Title: Proteins in the NP-40-soluble fraction of wild-type mouse left ventricle (rows 1–239 of 3825)

Left ventricles from wild-type mice aged 14 to 17 weeks were lysed in the mild detergent NP-40, which releases soluble proteins and leaves much insoluble material behind. These animals are the controls in a study of Rbm20, a heart-enriched RNA-binding protein that regulates alternative splicing of sarcomere and calcium-handling transcripts such as titin.

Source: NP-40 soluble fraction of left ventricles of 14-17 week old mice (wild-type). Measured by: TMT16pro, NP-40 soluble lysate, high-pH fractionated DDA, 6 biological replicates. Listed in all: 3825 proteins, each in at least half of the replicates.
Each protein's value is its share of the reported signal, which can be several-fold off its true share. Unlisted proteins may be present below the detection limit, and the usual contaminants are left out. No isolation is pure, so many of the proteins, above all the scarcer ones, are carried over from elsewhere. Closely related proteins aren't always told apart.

Myh6, Myosin-6 [49000 ppm, usual location: cytoplasm and myofibril]
Ttn, Titin [37000 ppm, usual location: cytoplasm and nucleus]
Atp5f1a, ATP synthase F(1) complex subunit alpha, mitochondrial [25000 ppm, usual location: mitochondrion and cell membrane]
Mybpc3, Myosin-binding protein C, cardiac-type [18000 ppm]
Hadha, Trifunctional enzyme subunit alpha, mitochondrial [17000 ppm, usual location: mitochondrion]
Tpm1, Tropomyosin alpha-1 chain [15000 ppm, usual location: cytoplasm and cytoskeleton]
Gm3839, Glyceraldehyde-3-phosphate dehydrogenase [12000 ppm]
Idh2, Isocitrate dehydrogenase [NADP], mitochondrial [11000 ppm, usual location: mitochondrion]
Atp5f1b, ATP synthase F(1) complex catalytic subunit beta, mitochondrial [11000 ppm, usual location: mitochondrion]
Aco2, Aconitate hydratase, mitochondrial [11000 ppm, usual location: mitochondrion]
Atp2a2, Sarcoplasmic/endoplasmic reticulum calcium ATPase 2 [10000 ppm, usual location: endoplasmic reticulum and sarcoplasmic reticulum membrane]
Alb, Albumin [9700 ppm, usual location: secreted]
Sucla2, Succinate--CoA ligase [ADP-forming] subunit beta, mitochondrial [9000 ppm, usual location: mitochondrion]
Acadvl, Very long-chain specific acyl-CoA dehydrogenase, mitochondrial [7700 ppm, usual location: mitochondrion]
Slc25a4, ADP/ATP translocase 1 [7000 ppm, usual location: mitochondrion and membrane]
Hadhb, Trifunctional enzyme subunit beta, mitochondrial [6500 ppm, usual location: mitochondrion and endoplasmic reticulum]
Mdh2, Malate dehydrogenase, mitochondrial [5900 ppm, usual location: mitochondrion]
Etfa, Electron transfer flavoprotein subunit alpha, mitochondrial [5800 ppm, usual location: mitochondrion]
Actn2, Alpha-actinin-2 [5600 ppm, usual location: cytoplasm and myofibril]
Hadh, Hydroxyacyl-coenzyme A dehydrogenase, mitochondrial [5400 ppm, usual location: mitochondrion and nucleus]
Tf, Serotransferrin [5200 ppm, usual location: secreted]
Hspa8, Heat shock cognate 71 kDa protein [4900 ppm, usual location: cytoplasm and melanosome]
Ckmt2, Creatine kinase S-type, mitochondrial [4800 ppm, usual location: mitochondrion]
Acadl, Long-chain specific acyl-CoA dehydrogenase, mitochondrial [4700 ppm, usual location: mitochondrion]
Mdh1, Malate dehydrogenase, cytoplasmic [4700 ppm, usual location: cytoplasm and cytosol]
Eef1a2, Elongation factor 1-alpha 2 [4600 ppm, usual location: endoplasmic reticulum]
Pdha1, Pyruvate dehydrogenase E1 component subunit alpha, somatic form, mitochondrial [4500 ppm, usual location: mitochondrion]
Etfdh, Electron transfer flavoprotein-ubiquinone oxidoreductase, mitochondrial [4500 ppm, usual location: mitochondrion]
Ogdh, 2-oxoglutarate dehydrogenase complex component E1 [4300 ppm, usual location: mitochondrion and nucleus]
Atp5mc3, ATP synthase F(0) complex subunit C3, mitochondrial [4300 ppm, usual location: mitochondrion]
Cpt2, Carnitine O-palmitoyltransferase 2, mitochondrial [4300 ppm, usual location: mitochondrion]
Got2, Aspartate aminotransferase, mitochondrial [4200 ppm, usual location: mitochondrion and cell membrane]
Dld, Dihydrolipoyl dehydrogenase, mitochondrial [4100 ppm, usual location: mitochondrion and nucleus]
Myom2, Myomesin 2 [3900 ppm]
Pdhb, Pyruvate dehydrogenase E1 component subunit beta, mitochondrial [3800 ppm, usual location: mitochondrion]
Vcl, Vinculin [3800 ppm, usual location: cell membrane and cell junction]
Hsp90ab1, Heat shock protein HSP 90-beta [3700 ppm, usual location: cytoplasm and melanosome]
Fhl2, Four and a half LIM domains protein 2 [3700 ppm, usual location: cytoplasm and nucleus]
Acadm, Medium-chain specific acyl-CoA dehydrogenase, mitochondrial [3700 ppm, usual location: mitochondrion]
Decr1, 2,4-dienoyl-CoA reductase [(3E)-enoyl-CoA-producing], mitochondrial [3600 ppm, usual location: mitochondrion]
Got1, Aspartate aminotransferase, cytoplasmic [3600 ppm, usual location: cytoplasm]
Pygm, Glycogen phosphorylase, muscle form [3600 ppm]
Acsl1, Long-chain-fatty-acid--CoA ligase 1 [3500 ppm, usual location: mitochondrion and peroxisome]
Pgk1, Phosphoglycerate kinase 1 [3400 ppm, usual location: cytoplasm and cytosol]
Pkm, Pyruvate kinase PKM [3400 ppm, usual location: cytoplasm and nucleus]
Tnni3, Troponin I, cardiac muscle [3300 ppm]
Fh, Fumarate hydratase, mitochondrial [3300 ppm, usual location: mitochondrion and cytoplasm]
Echs1, Enoyl-CoA hydratase, mitochondrial [3200 ppm, usual location: mitochondrion]
Cs, Citrate synthase, mitochondrial [3100 ppm, usual location: mitochondrion]
Ech1, Delta(3,5)-Delta(2,4)-dienoyl-CoA isomerase, mitochondrial [3100 ppm, usual location: mitochondrion and peroxisome]
Ckm, Creatine kinase M-type [3000 ppm, usual location: cytoplasm]
Ahnak, AHNAK nucleoprotein (desmoyokin) [3000 ppm]
Sdha, Succinate dehydrogenase [ubiquinone] flavoprotein subunit, mitochondrial [3000 ppm, usual location: mitochondrion]
Ldhb, L-lactate dehydrogenase B chain [2900 ppm, usual location: cytoplasm and mitochondrion]
Myom1, Myomesin-1 [2800 ppm, usual location: cytoplasm and myofibril]
Hspd1, 60 kDa heat shock protein, mitochondrial [2700 ppm, usual location: mitochondrion]
Hk1, Hexokinase-1 [2600 ppm, usual location: mitochondrion and cytoplasm]
Lrpprc, Leucine-rich PPR motif-containing protein, mitochondrial [2600 ppm, usual location: mitochondrion and nucleus]
Dync1h1, Cytoplasmic dynein 1 heavy chain 1 [2600 ppm, usual location: cytoplasm and cytoskeleton]
Casq2, Calsequestrin-2 [2600 ppm, usual location: sarcoplasmic reticulum lumen]
Flnc, Filamin-C [2500 ppm, usual location: cytoplasm and membrane]
Obscn, Obscurin [2500 ppm, usual location: cytoplasm and myofibril]
Oxct1, Succinyl-CoA:3-ketoacid coenzyme A transferase 1, mitochondrial [2500 ppm, usual location: mitochondrion]
Anxa6, Annexin A6 [2400 ppm, usual location: cytoplasm and melanosome]
Hspa5, Endoplasmic reticulum chaperone BiP [2400 ppm, usual location: endoplasmic reticulum and melanosome]
Hspg2, Basement membrane-specific heparan sulfate proteoglycan core protein [2300 ppm, usual location: secreted and extracellular space]
Tnnt2, Troponin T, cardiac muscle [2300 ppm]
Aldoa, Fructose-bisphosphate aldolase A [2300 ppm, usual location: cytoplasm and myofibril]
Eno3, Beta-enolase [2300 ppm, usual location: cytoplasm]
Apoa1, Apolipoprotein A-I [2300 ppm, usual location: secreted]
Ndufs1, NADH-ubiquinone oxidoreductase 75 kDa subunit, mitochondrial [2200 ppm, usual location: mitochondrion]
Atp1a1, Sodium/potassium-transporting ATPase subunit alpha-1 [2200 ppm, usual location: cell membrane and basolateral cell membrane]
Tln1, Talin-1 [2200 ppm, usual location: cell projection and ruffle membrane]
Naca, Nascent polypeptide-associated complex subunit alpha, muscle-specific form [2200 ppm, usual location: cytoplasm and nucleus]
Hk2, Hexokinase-2 [2200 ppm, usual location: mitochondrion and cytoplasm]
Dlat, Dihydrolipoyllysine-residue acetyltransferase component of pyruvate dehydrogenase complex, mitochondrial [2200 ppm, usual location: mitochondrion]
Rps3a, Small ribosomal subunit protein eS1 [2100 ppm, usual location: cytoplasm and nucleus]
Msn, Moesin [2100 ppm, usual location: cell membrane and cytoplasm]
Sptan1, Spectrin alpha chain, non-erythrocytic 1 [2100 ppm, usual location: cytoplasm and cytoskeleton]
C3, Complement C3 [2100 ppm, usual location: secreted and cell surface]
Hspa9, Stress-70 protein, mitochondrial [2100 ppm, usual location: mitochondrion and nucleus]
Plec, Plectin [2000 ppm, usual location: cytoplasm and cytoskeleton]
Atp5f1c, ATP synthase F(1) complex subunit gamma, mitochondrial [2000 ppm, usual location: mitochondrion]
Ryr2, Ryanodine receptor 2 [2000 ppm, usual location: sarcoplasmic reticulum membrane]
Uqcrc2, Cytochrome b-c1 complex subunit 2, mitochondrial [2000 ppm, usual location: mitochondrion]
Srl, Sarcalumenin [2000 ppm, usual location: sarcoplasmic reticulum lumen and sarcoplasmic reticulum membrane]
Sptbn1, Spectrin beta chain, non-erythrocytic 1 [1900 ppm, usual location: cytoplasm and cytoskeleton]
Vim, Vimentin [1900 ppm, usual location: cytoplasm and cytoskeleton]
Gpi, Glucose-6-phosphate isomerase [1900 ppm, usual location: cytoplasm and secreted]
Pfkm, ATP-dependent 6-phosphofructokinase, muscle type [1900 ppm, usual location: cytoplasm and cell projection]
Ivd, Isovaleryl-CoA dehydrogenase, mitochondrial [1800 ppm, usual location: mitochondrion]
Slc25a3, Solute carrier family 25 member 3 [1800 ppm, usual location: mitochondrion]
Vwa8, von Willebrand factor A domain-containing protein 8 [1800 ppm, usual location: mitochondrion]
Pygb, Glycogen phosphorylase, brain form [1800 ppm]
Eef2, Elongation factor 2 [1800 ppm, usual location: cytoplasm and nucleus]
Hpx, Hemopexin [1800 ppm, usual location: secreted]
Acat1, Acetyl-CoA acetyltransferase, mitochondrial [1700 ppm, usual location: mitochondrion]
Pgm1, Phosphoglucomutase-1 [1700 ppm, usual location: cytoplasm]
Csrp3, Cysteine and glycine-rich protein 3 [1700 ppm, usual location: nucleus and cytoplasm]
Crat, Carnitine O-acetyltransferase [1700 ppm, usual location: endoplasmic reticulum and peroxisome]
Dlst, Dihydrolipoyllysine-residue succinyltransferase component of 2-oxoglutarate dehydrogenase complex, mitochondrial [1700 ppm, usual location: mitochondrion and nucleus]
Acaa2, 3-ketoacyl-CoA thiolase, mitochondrial [1600 ppm, usual location: mitochondrion]
Tufm, Elongation factor Tu, mitochondrial [1600 ppm, usual location: mitochondrion]
Acads, Short-chain specific acyl-CoA dehydrogenase, mitochondrial [1600 ppm, usual location: mitochondrion]
Hdlbp, Vigilin [1600 ppm, usual location: cytoplasm and nucleus]
Pzp, Pregnancy zone protein [1600 ppm, usual location: secreted]
Hspa4, Heat shock 70 kDa protein 4 [1600 ppm, usual location: cytoplasm]
Idh3b, Isocitrate dehydrogenase [1600 ppm]
Slc25a5, ADP/ATP translocase 2 [1600 ppm, usual location: mitochondrion and membrane]
Ywhag, 14-3-3 protein gamma [1600 ppm, usual location: cytoplasm and cytosol]
Vcp, Transitional endoplasmic reticulum ATPase [1500 ppm, usual location: cytoplasm and cytosol]
Serpina1a, Alpha-1-antitrypsin 1-1 [1500 ppm, usual location: secreted]
Mb, Myoglobin [1500 ppm, usual location: cytoplasm and sarcoplasm]
Uqcrc1, Cytochrome b-c1 complex subunit 1, mitochondrial [1500 ppm, usual location: mitochondrion]
Atp5pb, ATP synthase peripheral stalk subunit b, mitochondrial [1500 ppm, usual location: mitochondrion]
Fabp4, Fatty acid-binding protein, adipocyte [1500 ppm, usual location: cytoplasm and nucleus]
Hsp90b1, Endoplasmin [1500 ppm, usual location: endoplasmic reticulum and sarcoplasmic reticulum lumen]
Agl, Glycogen debranching enzyme [1500 ppm]
Hbb-bs, Beta-globin [1500 ppm]
Rab1a, Ras-related protein Rab-1A [1400 ppm, usual location: Golgi and endoplasmic reticulum]
Ugp2, UTP--glucose-1-phosphate uridylyltransferase [1400 ppm, usual location: cytoplasm]
Tgm2, Protein-glutamine gamma-glutamyltransferase 2 [1400 ppm, usual location: cytoplasm and cytosol]
Cpt1b, Carnitine O-palmitoyltransferase 1, muscle isoform [1400 ppm, usual location: mitochondrion]
Ndufv1, NADH dehydrogenase [ubiquinone] flavoprotein 1, mitochondrial [1300 ppm, usual location: mitochondrion]
Lama2, Laminin subunit alpha-2 [1300 ppm, usual location: secreted and extracellular space]
Rrbp1, Ribosome-binding protein 1 [1300 ppm, usual location: endoplasmic reticulum]
Idh3g, Isocitrate dehydrogenase [NAD] subunit gamma 1, mitochondrial [1300 ppm, usual location: mitochondrion]
Kng1, Kininogen-1 [1300 ppm, usual location: secreted and extracellular space]
Myl2, Myosin regulatory light chain 2, ventricular/cardiac muscle isoform [1300 ppm, usual location: cytoplasm and myofibril]
Cltc, Clathrin heavy chain 1 [1300 ppm, usual location: cytoplasmic vesicle membrane and membrane]
Immt, MICOS complex subunit Mic60 [1300 ppm, usual location: mitochondrion]
Ndufs2, NADH dehydrogenase [ubiquinone] iron-sulfur protein 2, mitochondrial [1300 ppm, usual location: mitochondrion]
Suclg1, Succinate--CoA ligase [ADP/GDP-forming] subunit alpha, mitochondrial [1300 ppm, usual location: mitochondrion]
Fabp3, Fatty acid-binding protein, heart [1300 ppm, usual location: cytoplasm]
Slc25a12, Electrogenic aspartate/glutamate antiporter SLC25A12, mitochondrial [1300 ppm, usual location: mitochondrion]
Uqcrfs1, Cytochrome b-c1 complex subunit Rieske, mitochondrial [1200 ppm, usual location: mitochondrion]
Anxa2, Annexin A2 [1200 ppm, usual location: secreted and extracellular space]
Hsdl2, Hydroxysteroid dehydrogenase-like protein 2 [1200 ppm, usual location: peroxisome and mitochondrion]
Pcca, Propionyl-CoA carboxylase alpha chain, mitochondrial [1200 ppm, usual location: mitochondrion]
Eef1g, Elongation factor 1-gamma [1200 ppm]
Lamc1, Laminin subunit gamma-1 [1200 ppm, usual location: secreted and extracellular space]
Nebl, Nebulette [1100 ppm, usual location: cytoplasm]
Ncl, Nucleolin [1100 ppm, usual location: nucleus and nucleolus]
Phb2, Prohibitin-2 [1100 ppm, usual location: mitochondrion and cytoplasm]
Rps24, Small ribosomal subunit protein eS24 [1100 ppm, usual location: cytoplasm and nucleus]
Plin3, Perilipin-3 [1100 ppm, usual location: lipid droplet and endosome membrane]
Mccc1, Methylcrotonoyl-CoA carboxylase subunit alpha, mitochondrial [1100 ppm, usual location: mitochondrion]
Hnrnpu, Heterogeneous nuclear ribonucleoprotein U [1100 ppm, usual location: nucleus and chromosome]
Pgam2, Phosphoglycerate mutase 2 [1100 ppm]
Hsd17b4, Peroxisomal multifunctional enzyme type 2 [1100 ppm, usual location: peroxisome]
Rps4x, Small ribosomal subunit protein eS4 [1100 ppm, usual location: cytoplasm and nucleus]
Opa1, Dynamin-like GTPase OPA1, mitochondrial [1100 ppm, usual location: mitochondrion]
Lonp1, Lon protease homolog, mitochondrial [1100 ppm, usual location: mitochondrion]
Cct7, T-complex protein 1 subunit eta [1100 ppm, usual location: cytoplasm]
Eif3a, Eukaryotic translation initiation factor 3 subunit A [1100 ppm, usual location: cytoplasm and cytoskeleton]
Snd1, Staphylococcal nuclease domain-containing protein 1 [1100 ppm, usual location: cytoplasm and nucleus]
Trim72, Tripartite motif-containing protein 72 [1100 ppm, usual location: cell membrane and sarcolemma]
Aldh6a1, Methylmalonate-semialdehyde/malonate-semialdehyde dehydrogenase [acylating], mitochondrial [1100 ppm, usual location: mitochondrion]
Ndufa9, NADH dehydrogenase [ubiquinone] 1 alpha subcomplex subunit 9, mitochondrial [1000 ppm, usual location: mitochondrion]
Glud1, Glutamate dehydrogenase 1, mitochondrial [1000 ppm, usual location: mitochondrion and endoplasmic reticulum]
Lamb1, Laminin subunit beta-1 [1000 ppm, usual location: secreted and extracellular space]
Map4, Microtubule-associated protein 4 [1000 ppm, usual location: cytoplasm and cytoskeleton]
Plg, Plasminogen [1000 ppm, usual location: secreted]
Calr, Calreticulin [1000 ppm, usual location: endoplasmic reticulum and cytoplasm]
Rps3, Small ribosomal subunit protein uS3 [1000 ppm, usual location: cytoplasm and nucleus]
Dbt, Lipoamide acyltransferase component of branched-chain alpha-keto acid dehydrogenase complex, mitochondrial [1000 ppm, usual location: mitochondrion]
Hibch, 3-hydroxyisobutyryl-CoA hydrolase, mitochondrial [990 ppm, usual location: mitochondrion]
Speg, Striated muscle-specific serine/threonine-protein kinase [990 ppm, usual location: nucleus]
Eno1, Alpha-enolase [990 ppm, usual location: cytoplasm and cell membrane]
Aifm1, Apoptosis-inducing factor 1, mitochondrial [980 ppm, usual location: mitochondrion and cytoplasm]
Etfb, Electron transfer flavoprotein subunit beta [980 ppm, usual location: mitochondrion]
Tuba1b, Tubulin alpha-1B chain [970 ppm, usual location: cytoplasm and cytoskeleton]
Nexn, Nexilin [970 ppm, usual location: cytoplasm and cytoskeleton]
Plin4, Perilipin-4 [960 ppm, usual location: cell membrane and cytoplasm]
Fga, Fibrinogen alpha chain [960 ppm, usual location: secreted]
Mtco2, Cytochrome c oxidase subunit 2 [960 ppm, usual location: mitochondrion]
Dnm1l, Dynamin-1-like protein [960 ppm, usual location: cytoplasm and cytosol]
Vdac1, Non-selective voltage-gated ion channel VDAC1 [960 ppm, usual location: mitochondrion and cell membrane]
Hba, Hemoglobin subunit alpha [940 ppm]
Vdac2, Non-selective voltage-gated ion channel VDAC2 [940 ppm, usual location: mitochondrion and membrane]
Nipsnap2, Protein NipSnap homolog 2 [930 ppm, usual location: mitochondrion and cytoplasm]
Gsn, Gelsolin [930 ppm, usual location: cytoplasm and cytoskeleton]
Idh3a, Isocitrate dehydrogenase [NAD] subunit alpha, mitochondrial [920 ppm, usual location: mitochondrion]
Acss1, Acetyl-coenzyme A synthetase 2-like, mitochondrial [920 ppm, usual location: mitochondrion]
Ogdhl, oxoglutarate dehydrogenase (succinyl-transferring) [920 ppm]
Vdac3, Non-selective voltage-gated ion channel VDAC3 [910 ppm, usual location: mitochondrion and membrane]
Wdr1, WD repeat-containing protein 1 [910 ppm, usual location: cytoplasm and cytoskeleton]
Gfm1, Elongation factor G, mitochondrial [900 ppm, usual location: mitochondrion]
Ces1c, Carboxylesterase 1C [900 ppm, usual location: endoplasmic reticulum]
Rpl11, Large ribosomal subunit protein uL5 [890 ppm, usual location: nucleus and nucleolus]
Rps18, Small ribosomal subunit protein uS13 [890 ppm, usual location: cytoplasm]
Cct8, T-complex protein 1 subunit theta [880 ppm, usual location: cytoplasm and cytoskeleton]
Mug1, Murinoglobulin-1 [880 ppm, usual location: secreted]
Unc45b, Protein unc-45 homolog B [870 ppm, usual location: cytoplasm and myofibril]
Tubb4b, Tubulin beta-4B chain [870 ppm, usual location: cytoplasm and cytoskeleton]
Eprs1, Bifunctional glutamate/proline--tRNA ligase [860 ppm, usual location: cytoplasm and cytosol]
Psmd11, 26S proteasome non-ATPase regulatory subunit 11 [860 ppm]
Clip1, CAP-Gly domain-containing linker protein 1 [860 ppm, usual location: cytoplasm and cytoskeleton]
Slc25a20, Mitochondrial carnitine/acylcarnitine carrier protein [850 ppm, usual location: mitochondrion]
Flna, Filamin-A [850 ppm, usual location: cytoplasm and cell cortex]
Ldb3, LIM domain-binding protein 3 [850 ppm, usual location: cytoplasm and perinuclear region]
Akr1b1, Aldo-keto reductase family 1 member B1 [850 ppm, usual location: cytoplasm]
Timm44, Mitochondrial import inner membrane translocase subunit TIM44 [850 ppm, usual location: mitochondrion]
Auh, Methylglutaconyl-CoA hydratase, mitochondrial [840 ppm, usual location: mitochondrion]
Rab5a, Ras-related protein Rab-5A [840 ppm, usual location: cell membrane and early endosome membrane]
Rpl26, Large ribosomal subunit protein uL24 [830 ppm, usual location: cytoplasm]
Acot2, Acyl-coenzyme A thioesterase 2, mitochondrial [830 ppm, usual location: mitochondrion]
Pabpc4, Polyadenylate-binding protein [820 ppm]
Pc, Pyruvate carboxylase, mitochondrial [820 ppm, usual location: mitochondrion]
Aldh4a1, Delta-1-pyrroline-5-carboxylate dehydrogenase, mitochondrial [810 ppm, usual location: mitochondrion]
Prdx2, Peroxiredoxin-2 [810 ppm, usual location: cytoplasm]
Rpl6, Large ribosomal subunit protein eL6 [810 ppm, usual location: cytoplasm and cytosol]
Cct4, T-complex protein 1 subunit delta [800 ppm, usual location: cytoplasm and melanosome]
Ndufs7, NADH dehydrogenase [ubiquinone] iron-sulfur protein 7, mitochondrial [800 ppm, usual location: mitochondrion]
Hrc, Histidine-rich calcium-binding protein [790 ppm]
H1-2, Histone H1.2 [790 ppm, usual location: nucleus and chromosome]
Sorbs2, Sorbin and SH3 domain-containing protein 2 [780 ppm, usual location: cytoplasm and perinuclear region]
Fbn1, Fibrillin-1 [780 ppm, usual location: secreted and extracellular space]
Ldha, L-lactate dehydrogenase A chain [780 ppm, usual location: cytoplasm]
Cct5, T-complex protein 1 subunit epsilon [780 ppm, usual location: cytoplasm and cytoskeleton]
Rpl8, Large ribosomal subunit protein uL2 [780 ppm, usual location: cytoplasm]
Cluh, Clustered mitochondria protein homolog [780 ppm, usual location: cytoplasm and cytoplasmic granule]
Uba1, Ubiquitin-like modifier-activating enzyme 1 [770 ppm, usual location: cytoplasm and mitochondrion]
Rpl3l, Large ribosomal subunit protein uL3-like [760 ppm]
Tln2, Talin-2 [760 ppm, usual location: cytoplasm and cell junction]
Acad12, Acyl-Coenzyme A dehydrogenase family, member 12 [760 ppm]
Flnb, Filamin-B [750 ppm, usual location: cytoplasm and cell cortex]
Atp5po, ATP synthase peripheral stalk subunit OSCP, mitochondrial [750 ppm, usual location: mitochondrion]
Ktn1, Kinectin [750 ppm, usual location: endoplasmic reticulum]
Dhrs4, Dehydrogenase/reductase SDR family member 4 [740 ppm, usual location: peroxisome]
Sod2, Superoxide dismutase [Mn], mitochondrial [730 ppm, usual location: mitochondrion]
Nme2, Nucleoside diphosphate kinase B [720 ppm, usual location: cytoplasm and cell projection]
Ap2a1, AP-2 complex subunit alpha-1 [720 ppm, usual location: cell membrane and membrane]
Fgb, Fibrinogen beta chain [720 ppm, usual location: secreted]
Trap1, Heat shock protein 75 kDa, mitochondrial [720 ppm, usual location: mitochondrion]
Cald1, Caldesmon 1 [720 ppm]
Actn4, Alpha-actinin-4 [710 ppm, usual location: nucleus and cytoplasm]
Ndufs3, NADH dehydrogenase [ubiquinone] iron-sulfur protein 3, mitochondrial [710 ppm, usual location: mitochondrion]
Sdhb, Succinate dehydrogenase [ubiquinone] iron-sulfur subunit, mitochondrial [710 ppm, usual location: mitochondrion]

Sarcomere proteins (Myh6, Ttn, Mybpc3, Tpm1) sit near the top alongside mitochondrial enzymes of ATP synthesis, fatty acid oxidation and the citric acid cycle, as expected for heart muscle. Albumin and serotransferrin come from blood retained in the tissue.